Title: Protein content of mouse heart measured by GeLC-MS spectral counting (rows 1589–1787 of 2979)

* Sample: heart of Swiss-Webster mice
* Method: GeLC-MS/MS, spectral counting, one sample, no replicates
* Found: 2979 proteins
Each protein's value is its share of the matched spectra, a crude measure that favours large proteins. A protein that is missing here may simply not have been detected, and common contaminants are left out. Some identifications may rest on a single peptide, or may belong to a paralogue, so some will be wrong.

1589. Small ribosomal subunit protein mS23 (Mrps23) [Q8VE22]; 110 ppm
1590. Eukaryotic translation initiation factor 4B (Eif4b) [Q8BGD9]; 110 ppm
1591. Eukaryotic initiation factor 4A-II (Eif4a2) [P10630]; 100 ppm
1592. Protein deacetylase HDAC6 (Hdac6) [Q9Z2V5]; 100 ppm
1593. 40S ribosomal protein S13 (Gm10159) [IPI00125901]; 100 ppm
1594. Nuclear pore complex protein Nup93 (Nup93) [Q8BJ71]; 100 ppm
1595. Inositol polyphosphate-5-phosphatase A (Inpp5a) [Q7TNC9]; 100 ppm
1596. Ataxin-2 (Atxn2) [O70305]; 100 ppm
1597. Sorcin (Sri) [Q6P069]; 100 ppm
1598. Splicing factor 3B subunit 2 (Sf3b2) [Q3UJB0]; 100 ppm
1599. 60S ribosomal protein L5 (Gm15500) [IPI00308706]; 100 ppm
1600. Mitochondrial carrier homolog 1 (Mtch1) [Q791T5]; 100 ppm
1601. Septin-11 (Sept11) [IPI00420385]; 100 ppm
1602. UPF0681 protein KIAA1033 (A230046K03Rik) [IPI00831049]; 100 ppm
1603. Large ribosomal subunit protein uL18m (Mrpl18) [Q9CQL5]; 100 ppm
1604. Protein kinase C and casein kinase II substrate protein 3 (Pacsin3) [Q99JB8]; 100 ppm
1605. Eukaryotic translation initiation factor 4H (Eif4h) [Q9WUK2]; 100 ppm
1606. similar to ribosomal protein S8 isoform 1 (Gm5121) [IPI00274175]; 100 ppm
1607. Septin-8 (Sept8) [IPI00331497]; 100 ppm
1608. Phosphatidylinositol-binding clathrin assembly protein (Picalm) [Q7M6Y3]; 100 ppm
1609. Alpha-methylacyl-CoA racemase (Amacr) [O09174]; 100 ppm
1610. Peroxisomal coenzyme A diphosphatase NUDT7 (Nudt7) [Q99P30]; 100 ppm
1611. Epidermal growth factor receptor (Egfr) [Q01279]; 100 ppm
1612. Collagen alpha-1(VI) chain (Col6a1) [Q04857]; 100 ppm
1613. Deaminated glutathione amidase (Nit1) [Q8VDK1]; 100 ppm
1614. Fibulin-2 (Fbln2) [P37889]; 100 ppm
1615. Large ribosomal subunit protein uL11m (Mrpl11) [Q9CQF0]; 100 ppm
1616. Glycerol kinase (Gyk) [IPI00135446]; 100 ppm
1617. Probable threonyl-tRNA synthetase 2, cytoplasmic (Tarsl2) [IPI00229726]; 100 ppm
1618. Mitogen-activated protein kinase kinase kinase kinase 4 (Map4k4) [P97820]; 100 ppm
1619. Alpha-mannosidase 2 (Man2a1) [P27046]; 100 ppm
1620. Lysosome membrane protein 2 (Scarb2) [O35114]; 100 ppm
1621. Glucosamine-6-phosphate deaminase 1 (Gnpda1) [O88958]; 100 ppm
1622. Alpha-aminoadipic semialdehyde dehydrogenase (Aldh7a1) [Q9DBF1]; 100 ppm
1623. Serrate RNA effector molecule homolog (Srrt) [Q99MR6]; 100 ppm
1624. Heat shock protein beta-7 (Hspb7) [P35385]; 100 ppm
1625. Acidic leucine-rich nuclear phosphoprotein 32 family member E (Anp32e) [P97822]; 100 ppm
1626. N(G),N(G)-dimethylarginine dimethylaminohydrolase 1 (Ddah1) [Q9CWS0]; 100 ppm
1627. Prosaposin (Psap) [Q61207]; 100 ppm
1628. Heterogeneous nuclear ribonucleoprotein L (Hnrnpl) [Q8R081]; 100 ppm
1629. Eukaryotic translation initiation factor 3 subunit J (Gm9781) [IPI00471443]; 100 ppm
1630. DNA repair nuclease/redox regulator APEX1 (Apex1) [P28352]; 100 ppm
1631. E3 ubiquitin-protein ligase TRIP12 (Trip12) [G5E870]; 100 ppm
1632. Caveolin-3 (Cav3) [P51637]; 100 ppm
1633. Nuclear autoantigenic sperm protein (LOC100043974) [IPI00130959]; 100 ppm
1634. Oxysterol-binding protein-related protein 8 (Osbpl8) [B9EJ86]; 100 ppm
1635. FK506-binding protein 15 (Fkbp15) [Q6P9Q6]; 100 ppm
1636. Complement component C8 alpha chain (C8a) [Q8K182]; 100 ppm
1637. Cytochrome c oxidase subunit 6A1, mitochondrial (Cox6a1) [P43024]; 100 ppm
1638. Protein bicaudal D homolog 2 (Bicd2) [Q921C5]; 100 ppm
1639. similar to RAPH1 protein (Raph1) [IPI00757696]; 100 ppm
1640. Steroid receptor RNA activator 1 (Sra1) [Q80VJ2]; 100 ppm
1641. Nuclear factor NF-kappa-B p105 subunit (Nfkb1) [P25799]; 100 ppm
1642. Dipeptidyl peptidase 4 (Dpp4) [P28843]; 100 ppm
1643. Acyl-CoA dehydrogenase family member 10 (Acad10) [Q8K370]; 100 ppm
1644. Sulfide:quinone oxidoreductase, mitochondrial (Sqrdl) [IPI00313998]; 100 ppm
1645. Dihydroorotate dehydrogenase (quinone), mitochondrial (Dhodh) [O35435]; 100 ppm
1646. Caprin-1 (Caprin1) [Q60865]; 100 ppm
1647. Sec1 family domain-containing protein 1 (Scfd1) [Q8BRF7]; 100 ppm
1648. Protein S100-A13 (S100a13) [P97352]; 100 ppm
1649. Putative uncharacterized protein (2610301F02Rik) [IPI00222928]; 100 ppm
1650. Keratin, type I cytoskeletal 20 (Krt20) [Q9D312]; 100 ppm
1651. EF-hand domain-containing protein D2 (Efhd2) [Q9D8Y0]; 100 ppm
1652. Serine hydrolase-like protein (Serhl) [Q9EPB5]; 100 ppm
1653. Protein AMBP (Ambp) [Q07456]; 100 ppm
1654. Tight junction protein 1 (Tjp1) [P39447]; 100 ppm
1655. Mitochondrial import inner membrane translocase subunit Tim23 (Timm23) [Q9WTQ8]; 100 ppm
1656. Dedicator of cytokinesis protein 7 (Dock7) [Q8R1A4]; 100 ppm
1657. AP-2 complex subunit sigma (Ap2s1) [P62743]; 100 ppm
1658. GPI-anchor transamidase component PIGS (Pigs) [Q6PD26]; 100 ppm
1659. Ran-binding protein 3 (Ranbp3) [Q9CT10]; 100 ppm
1660. V-type proton ATPase subunit d 1 (Atp6v0d1) [P51863]; 100 ppm
1661. SPARC-like protein 1 (Sparcl1) [P70663]; 100 ppm
1662. Nur77 downstream gene 2 (Chchd10) [IPI00380333]; 100 ppm
1663. Small ribosomal subunit protein mS27 (Mrps27) [Q8BK72]; 100 ppm
1664. L-2-hydroxyglutarate dehydrogenase, mitochondrial (L2hgdh) [Q91YP0]; 100 ppm
1665. Prolyl 4-hydroxylase subunit alpha-1 (P4ha1) [Q60715]; 100 ppm
1666. E3 ubiquitin-protein ligase NEDD4-like (Nedd4l) [Q8CFI0]; 100 ppm
1667. Signal recognition particle subunit SRP68 (Srp68) [Q8BMA6]; 100 ppm
1668. H-2 class I histocompatibility antigen, Q10 alpha chain (H2-Q10) [P01898]; 100 ppm
1669. signal recognition particle 72 (Srp72) [IPI00316133]; 100 ppm
1670. Methionine adenosyltransferase 2 subunit beta (Mat2b) [Q99LB6]; 100 ppm
1671. Palmitoyl-protein thioesterase ABHD10, mitochondrial (Abhd10) [Q6PE15]; 100 ppm
1672. Transforming protein RhoA (Rhoa) [Q9QUI0]; 100 ppm
1673. Protein FAM65A (Fam65a) [IPI00808485]; 100 ppm
1674. 5'-AMP-activated protein kinase subunit beta-1 (Prkab1) [Q9R078]; 100 ppm
1675. Vacuolar protein-sorting-associated protein 25 (Vps25) [Q9CQ80]; 100 ppm
1676. Clusterin (Clu) [Q06890]; 100 ppm
1677. Actin-related protein 2/3 complex subunit 1A (Arpc1a) [Q9R0Q6]; 100 ppm
1678. UPF0027 protein C22orf28 homolog (D10Wsu52e) [IPI00116850]; 100 ppm
1679. Pyridoxal-dependent decarboxylase domain-containing protein 1 (Pdxdc1) [Q99K01]; 100 ppm
1680. TIM21-like protein, mitochondrial (1700034H14Rik) [IPI00113080]; 100 ppm
1681. Envelope protein (Mela) [IPI00406960]; 100 ppm
1682. Reticulon-3 (Rtn3) [Q9ES97]; 100 ppm
1683. Radixin (Rdx) [P26043]; 100 ppm
1684. Transcription elongation regulator 1 (Tcerg1) [Q8CGF7]; 100 ppm
1685. EH domain-binding protein 1 (Ehbp1) [Q69ZW3]; 100 ppm
1686. TOM1-like protein 2 (Tom1l2) [Q5SRX1]; 100 ppm
1687. Protein ERGIC-53 (Lman1) [Q9D0F3]; 100 ppm
1688. MCG120270, isoform CRA_a (1810022C23Rik) [IPI00112190]; 100 ppm
1689. Trimethyllysine dioxygenase, mitochondrial (Tmlhe) [Q91ZE0]; 100 ppm
1690. Phenylalanine--tRNA ligase alpha subunit (Farsa) [Q8C0C7]; 100 ppm
1691. Thioredoxin, mitochondrial (Txn2) [P97493]; 90 ppm
1692. Transcription factor A, mitochondrial (Tfam) [P40630]; 90 ppm
1693. Ig gamma-1 chain C region, membrane-bound form (Ighg1) [IPI00308213]; 90 ppm
1694. AarF domain-containing protein kinase 1 (Adck1) [Q9D0L4]; 90 ppm
1695. ATP-binding cassette sub-family B member 10, mitochondrial (Abcb10) [Q9JI39]; 90 ppm
1696. PDZ and LIM domain protein 3 (Pdlim3) [O70209]; 90 ppm
1697. UPF0636 protein C4orf41 homolog (D030016E14Rik) [IPI00409255]; 90 ppm
1698. Probable aminopeptidase NPEPL1 (Npepl1) [Q6NSR8]; 90 ppm
1699. Vesicle-associated membrane protein 3 (Vamp3) [P63024]; 90 ppm
1700. Mitochondrial disaggregase (Clpb) [Q60649]; 90 ppm
1701. Inositol polyphosphate 1-phosphatase (Inpp1) [P49442]; 90 ppm
1702. Nesprin-2 (Syne2) [Q6ZWQ0]; 90 ppm
1703. Syntaxin-binding protein 1 (Stxbp1) [O08599]; 90 ppm
1704. Heterogeneous nuclear ribonucleoprotein A0 (Hnrnpa0) [Q9CX86]; 90 ppm
1705. Protein EFR3 homolog A (Efr3a) [Q8BG67]; 90 ppm
1706. Small ribosomal subunit protein mS26 (Mrps26) [Q80ZS3]; 90 ppm
1707. NADH dehydrogenase [ubiquinone] 1 alpha subcomplex assembly factor 3 (Ndufaf3) [Q9JKL4]; 90 ppm
1708. Uncharacterized protein C18orf19 homolog (4933403F05Rik) [IPI00221782]; 90 ppm
1709. Nuclear receptor interaction protein (Iqwd1) [IPI00120084]; 90 ppm
1710. Probable fructose-2,6-bisphosphatase TIGAR (9630033F20Rik) [IPI00227451]; 90 ppm
1711. Retinoid-binding protein 7 (Rbp7) [Q9EPC5]; 90 ppm
1712. Mitochondrial import inner membrane translocase subunit Tim9 (Timm9) [Q9WV98]; 90 ppm
1713. Nuclear factor NF-kappa-B p100 subunit (Nfkb2) [Q9WTK5]; 90 ppm
1714. similar to Rps15a protein (Gm7263) [IPI00113394]; 90 ppm
1715. Dynactin subunit 3 (Dctn3) [Q9Z0Y1]; 90 ppm
1716. Neuropilin-2 (Nrp2) [O35375]; 90 ppm
1717. 17S U2 SnRNP complex component HTATSF1 (Htatsf1) [Q8BGC0]; 90 ppm
1718. Pleckstrin homology-like domain family B member 1 (Phldb1) [Q6PDH0]; 90 ppm
1719. Deubiquitinase OTUD6B (Otud6b) [Q8K2H2]; 90 ppm
1720. ATP-binding cassette sub-family A member 9 (Abca9) [Q8K449]; 90 ppm
1721. Heterogeneous nuclear ribonucleoprotein F (Hnrnpf) [Q9Z2X1]; 90 ppm
1722. Small ribosomal subunit protein mS31 (Mrps31) [Q61733]; 90 ppm
1723. Disks large homolog 5 (Dlg5) [E9Q9R9]; 90 ppm
1724. CapZ-interacting protein (Rcsd1) [Q3UZA1]; 90 ppm
1725. Serine--tRNA ligase, mitochondrial (Sars2) [Q9JJL8]; 90 ppm
1726. Mitogen-activated protein kinase 14 (Mapk14) [P47811]; 90 ppm
1727. Large ribosomal subunit protein mL49 (Mrpl49) [Q9CQ40]; 90 ppm
1728. Putative mitochondrial transporter UCP3 (Ucp3) [P56501]; 90 ppm
1729. Uroporphyrinogen decarboxylase (Urod) [P70697]; 90 ppm
1730. FUN14 domain-containing protein 2 (Fundc2) [Q9D6K8]; 90 ppm
1731. Large ribosomal subunit protein uL16m (Mrpl16) [Q99N93]; 90 ppm
1732. Adapter Sh3bgrl (Sh3bgrl) [Q9JJU8]; 90 ppm
1733. Osteoclast-stimulating factor 1 (Ostf1) [Q62422]; 90 ppm
1734. Alpha-protein kinase 3 (Alpk3) [Q924C5]; 90 ppm
1735. Pyridoxal kinase (Pdxk) [Q8K183]; 90 ppm
1736. superkiller viralicidic activity 2-like (Skiv2l) [IPI00454140]; 90 ppm
1737. Translocation protein SEC63 homolog (Sec63) [Q8VHE0]; 90 ppm
1738. 29 kDa protein (IPI00108454); 90 ppm
1739. Translin (Tsn) [Q62348]; 90 ppm
1740. Mitochondrial fission 1 protein (Fis1) [Q9CQ92]; 90 ppm
1741. E3 ubiquitin-protein ligase UBR1 (Ubr1) [O70481]; 90 ppm
1742. Transcription elongation factor A protein 1 (Tcea1) [P10711]; 90 ppm
1743. Echinoderm microtubule-associated protein-like 4 (Eml4) [Q3UMY5]; 90 ppm
1744. Solute carrier family 25 member 35 (Slc25a35) [Q5SWT3]; 90 ppm
1745. Ubiquitin-associated protein 2-like (Ubap2l) [Q80X50]; 90 ppm
1746. Tumor protein p63-regulated gene 1-like protein (Tprgl) [IPI00120085]; 90 ppm
1747. COP9 signalosome complex subunit 8 (Cops8) [Q8VBV7]; 90 ppm
1748. Paxillin (Pxn) [Q8VI36]; 90 ppm
1749. Peptidyl-tRNA hydrolase 2, mitochondrial (Ptrh2) [Q8R2Y8]; 90 ppm
1750. SPARC (Sparc) [P07214]; 90 ppm
1751. Malonate--CoA ligase ACSF3, mitochondrial (Acsf3) [Q3URE1]; 90 ppm
1752. WD repeat-containing protein 44 (Wdr44) [Q6NVE8]; 90 ppm
1753. Heterogeneous nuclear ribonucleoprotein A1 (Hnrnpa1) [P49312]; 90 ppm
1754. cGMP-dependent 3',5'-cyclic phosphodiesterase (Pde2a) [Q922S4]; 90 ppm
1755. Rab GTPase-binding effector protein 1 (Rabep1) [O35551]; 90 ppm
1756. similar to G protein pathway suppressor 1 (Gm9816) [IPI00467796]; 90 ppm
1757. Trafficking protein particle complex subunit 3 (Trappc3) [O55013]; 90 ppm
1758. Glucocorticoid receptor DNA-binding factor 1 (Grlf1) [IPI00480321]; 90 ppm
1759. Sorting nexin-1 (Snx1) [Q9WV80]; 90 ppm
1760. Sorting nexin-12 (Snx12) [O70493]; 90 ppm
1761. Collagen alpha-2(VI) chain (Col6a2) [Q02788]; 90 ppm
1762. Proteasome subunit beta type-3 (Psmb3) [Q9R1P1]; 90 ppm
1763. Ribosome maturation protein SBDS (Sbds) [P70122]; 90 ppm
1764. Sulfhydryl oxidase 1 (Qsox1) [Q8BND5]; 90 ppm
1765. Mitochondrial inner membrane protein Mpv17 (Mpv17) [P19258]; 90 ppm
1766. Ectonucleoside triphosphate diphosphohydrolase 1 (Entpd1) [P55772]; 90 ppm
1767. Diablo IAP-binding mitochondrial protein (Diablo) [Q9JIQ3]; 90 ppm
1768. Phosphoglucomutase-like protein 5 (Pgm5) [Q8BZF8]; 90 ppm
1769. Decorin (Dcn) [P28654]; 90 ppm
1770. Laminin subunit alpha-5 (Lama5) [Q61001]; 90 ppm
1771. DNA replication licensing factor MCM2 (Mcm2) [P97310]; 90 ppm
1772. Syntaxin-12 (Stx12) [Q9ER00]; 90 ppm
1773. Cat eye syndrome critical region protein 5 homolog (Cecr5) [IPI00314106]; 90 ppm
1774. RNA-binding protein FXR1 (Fxr1) [Q61584]; 90 ppm
1775. Heterogeneous nuclear ribonucleoprotein H (Hnrnph1) [O35737]; 90 ppm
1776. Multifunctional procollagen lysine hydroxylase and glycosyltransferase LH3 (Plod3) [Q9R0E1]; 90 ppm
1777. Serine/threonine-protein phosphatase 5 (Ppp5c) [Q60676]; 90 ppm
1778. Large ribosomal subunit protein uL24 (Rpl26) [P61255]; 90 ppm
1779. Protein mono-ADP-ribosyltransferase PARP3 (Parp3) [Q3ULW8]; 90 ppm
1780. ATP-dependent RNA helicase DDX42 (Ddx42) [Q810A7]; 90 ppm
1781. Tuberin (Tsc2) [Q61037]; 90 ppm
1782. Calponin-2 (Cnn2) [Q08093]; 90 ppm
1783. DnaJ homolog subfamily C member 5 (Dnajc5) [P60904]; 90 ppm
1784. Small ribosomal subunit protein uS10 (Rps20) [P60867]; 90 ppm
1785. Histone H2A.x (H2afx) [IPI00230264]; 90 ppm
1786. Tight junction protein 2 (Tjp2) [Q9Z0U1]; 90 ppm
1787. Glutathione S-transferase theta-1 (Gstt1) [Q64471]; 90 ppm